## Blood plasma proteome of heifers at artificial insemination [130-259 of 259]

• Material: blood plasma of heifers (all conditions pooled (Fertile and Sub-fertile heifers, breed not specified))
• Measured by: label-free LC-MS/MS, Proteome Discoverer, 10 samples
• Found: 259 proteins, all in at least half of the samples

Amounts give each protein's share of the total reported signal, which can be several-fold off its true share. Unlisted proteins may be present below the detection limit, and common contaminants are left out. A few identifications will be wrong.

• A0A6B9SEA4, submitted name: Ig lamda chain variable region; 37 ppm
• C1R, Complement subcomponent C1r; 36 ppm
• AZGP1, submitted name: Zinc-alpha-2-glycoprotein; 35 ppm
• A0A6B9SEF7, submitted name: Ig lamda chain variable region; 35 ppm
• IGFALS, submitted name: Insulin-like growth factor binding protein acid labile subunit; 33 ppm
• A0A6B9SF17, submitted name: Ig heavy chain variable region; 31 ppm
• SERPINA5, submitted name: Plasma serine protease inhibitor; 31 ppm
• CFP, submitted name: Complement factor properdin; 29 ppm
• F5, Coagulation factor V; 28 ppm
• FBLN1, (Bos taurus) similar to fibulin-1 C isoform 1; 28 ppm
• C1S, submitted name: Complement C1s subcomponent; 28 ppm
• AFM, Afamin; 28 ppm
• A0A6B9SBF3, submitted name: Ig heavy chain variable region; 27 ppm
• A0A6B9SBR3, submitted name: Ig lamda chain variable region; 27 ppm
• A0A6B9SBT1, submitted name: Ig lamda chain variable region; 25 ppm
• G3MY71, Ig-like domain-containing protein; 24 ppm
• MGAM, submitted name: Maltase-glucoamylase; 24 ppm
• AMY2A, Alpha-amylase; 23 ppm
• SHBG, submitted name: SHBG protein; 23 ppm
• F13B, submitted name: Coagulation factor XIII B chain; 23 ppm
• F9, Coagulation factor IX; 22 ppm
• A0A6B9SDP2, submitted name: Ig heavy chain variable region; 22 ppm
• A0A6B9SE14, submitted name: Ig heavy chain variable region; 22 ppm
• A0A6B9SC93, submitted name: Ig heavy chain variable region; 21 ppm
• APCS, Serum amyloid P-component; 20 ppm
• A0A6B9SE85, submitted name: Ig heavy chain variable region; 19 ppm
• A0A6B9SBU4, submitted name: Ig lamda chain variable region; 19 ppm
• C1QA, Complement C1q subcomponent subunit A; 18 ppm
• C2, C3/C5 convertase; 18 ppm
• A0A6B9SBM2, submitted name: Ig lamda chain variable region; 18 ppm
• LUM, Lumican; 18 ppm
• A0A6B9SE47, submitted name: Ig lamda chain variable region; 17 ppm
• CRP, Pentaxin; 17 ppm
• A0A3Q1LU84, Ig-like domain-containing protein; 17 ppm
• F10, submitted name: Coagulation factor X; 17 ppm
• A0A6B9SEE4, submitted name: Ig lamda chain variable region; 16 ppm
• MBL, Mannose-binding protein C; 16 ppm
• A0A6B9SF68, submitted name: Ig lamda chain variable region; 15 ppm
• CPN2, submitted name: CPN2 protein; 15 ppm
• SAA2, Serum amyloid A protein; 15 ppm
• B2M, Beta-2-microglobulin; 14 ppm
• VNN1, Pantetheinase; 14 ppm
• A0A6B9SCE5, submitted name: Ig heavy chain variable region; 13 ppm
• SERPINA6, Corticosteroid-binding globulin; 13 ppm
• PLA2G2D2, submitted name: Putative calcium-dependent phospholipase A2; 13 ppm
• A0A6B9SDM9, submitted name: Ig heavy chain variable region; 13 ppm
• APOF, submitted name: APOF protein; 13 ppm
• APOM, Apolipoprotein M; 12 ppm
• GPLD1, Phosphatidylinositol-glycan-specific phospholipase D; 12 ppm
• KLKB1, Plasma kallikrein; 12 ppm
• PROS1, Vitamin K-dependent protein S; 11 ppm
• C1QC, submitted name: C1QC protein; 11 ppm
• A0A6B9SF41, submitted name: Ig lamda chain variable region; 9.8 ppm
• A0A6B9SDR8, submitted name: Ig heavy chain variable region; 9.6 ppm
• A0A6B9SBI1, submitted name: Ig heavy chain variable region; 9.3 ppm
• ACTB, Actin, cytoplasmic 1; 9.3 ppm
• ITIH3, submitted name: Inter-alpha-trypsin inhibitor heavy chain H3; 9.3 ppm
• A0A6B9SE74, submitted name: Ig heavy chain variable region; 8.7 ppm
• G3MXG6, Ig-like domain-containing protein; 8.6 ppm
• LBP, Lipopolysaccharide-binding protein; 8.3 ppm
• A0A6B9SCM2, submitted name: Ig heavy chain variable region; 8.2 ppm
• CPB2, submitted name: Carboxypeptidase B2; 7.8 ppm
• A0A6B9SE69, submitted name: Ig lamda chain variable region; 7.6 ppm
• A0A3Q1MI29, Ig-like domain-containing protein; 7.2 ppm
• A5PK72, Ig-like domain-containing protein; 7.2 ppm
• A0A3Q1MIL5, Ig-like domain-containing protein; 6.9 ppm
• A0A6B9SBJ3, submitted name: Ig heavy chain variable region; 6.7 ppm
• A0A6B9SE58, submitted name: Ig lamda chain variable region; 6.7 ppm
• APOE, submitted name: Apolipoprotein E; 6.6 ppm
• CPN1, submitted name: Carboxypeptidase N catalytic chain; 6.2 ppm
• G3N3Q3, Ig-like domain-containing protein; 6.2 ppm
• APOD, Apolipoprotein D; 5.7 ppm
• G5E5V1, Ig-like domain-containing protein; 5.6 ppm
• F13A1, submitted name: Coagulation factor XIII A chain; 5.6 ppm
• GPX3, Glutathione peroxidase 3; 5.4 ppm
• A0A6B9SF08, submitted name: Ig heavy chain variable region; 4.6 ppm
• LOC100138645, Amine oxidase; 4.6 ppm
• SERPINH1, Serpin H1; 4.5 ppm
• A0A6B9SCH7, submitted name: Ig lamda chain variable region; 4.4 ppm
• A0A6B9SBP8, submitted name: Ig lamda chain variable region; 4.4 ppm
• A0A6B9SE50, submitted name: Ig heavy chain variable region; 4.1 ppm
• A0A6B9SBG6, submitted name: Ig heavy chain variable region; 3.4 ppm
• A0A6B9SBR2, submitted name: Ig lamda chain variable region; 3.4 ppm
• G5E5H2, Ig-like domain-containing protein; 3.3 ppm
• HGFAC, submitted name: HGF activator; 3.1 ppm
• A0A6B9SEC1, submitted name: Ig lamda chain variable region; 3 ppm
• A0A6B9SBG7, submitted name: Ig heavy chain variable region; 3 ppm
• CD59, CD59 glycoprotein; 2.9 ppm
• A0A6B9SE53, submitted name: Ig lamda chain variable region; 2.9 ppm
• A0A3Q1MR79, Ig-like domain-containing protein; 2.9 ppm
• CHIA, Acidic mammalian chitinase; 2.7 ppm
• P50448, Factor XIIa inhibitor; 2.7 ppm
• A0A6B9SCH1, submitted name: Ig lamda chain variable region; 2.7 ppm
• A0A3Q1MWF5, Ig-like domain-containing protein; 2.6 ppm
• COMP, Cartilage oligomeric matrix protein; 2.3 ppm
• A0A6B9SCG2, submitted name: Ig lamda chain variable region; 2.1 ppm
• C1QB, Complement C1q subcomponent subunit B; 2.1 ppm
• LDHB, L-lactate dehydrogenase; 2.1 ppm
• PKM2, Pyruvate kinase; 1.9 ppm
• CD14, Monocyte differentiation antigen CD14; 1.8 ppm
• PLTP, submitted name: Phospholipid transfer protein; 1.8 ppm
• A0A6B9SDM5, submitted name: Ig heavy chain variable region; 1.7 ppm
• IL1RAP, submitted name: Interleukin 1 receptor accessory protein; 1.7 ppm
• HABP2, Factor VII-activating protease; 1.6 ppm
• F12, Coagulation factor XII; 1.3 ppm
• MST1, submitted name: Hepatocyte growth factor-like protein; 1.2 ppm
• PRG4, submitted name: Proteoglycan 4; 1.2 ppm
• PIGR, submitted name: Polymeric immunoglobulin receptor; 1.1 ppm
• PROC, submitted name: Vitamin K-dependent protein C; 1.1 ppm
• A0A6B9SCR1, submitted name: Ig heavy chain variable region; 0.96 ppm
• QSOX1, Sulfhydryl oxidase; 0.86 ppm
• TGFBI, Transforming growth factor-beta-induced protein ig-h3; 0.85 ppm
• CST3, Cystatin-C; 0.84 ppm
• SELENOP, Selenoprotein P; 0.79 ppm
• LCP1, submitted name: Lymphocyte cytosolic protein 1; 0.78 ppm
• CA2, Carbonic anhydrase 2; 0.77 ppm
• PCYOX1, Prenylcysteine oxidase 1; 0.7 ppm
• A0A6B9SBG0, submitted name: Ig heavy chain variable region; 0.64 ppm
• VCL, Metavinculin; 0.6 ppm
• POSTN, submitted name: Periostin variant 6; 0.54 ppm
• F11, submitted name: Coagulation factor XI; 0.43 ppm
• A0A3Q1LLT0, Ig-like domain-containing protein; 0.34 ppm
• PEPD, submitted name: Peptidase D; 0.32 ppm
• ENSEMBL:ENSBTAP00000031360, (Bos taurus) 55 kDa protein; 0.32 ppm
• COL6A3, submitted name: Collagen type VI alpha 3 chain; 0.2 ppm
• ACTA2, submitted name: Alpha 2 actin; 0.14 ppm
• IGLL1, submitted name: IGLL1 protein; 0.11 ppm
• G3N342, submitted name: Uncharacterized protein; 0.085 ppm
• A0A6B9SF26, submitted name: Ig heavy chain variable region; 0.069 ppm
• A6H7J7, Ig-like domain-containing protein; 0.061 ppm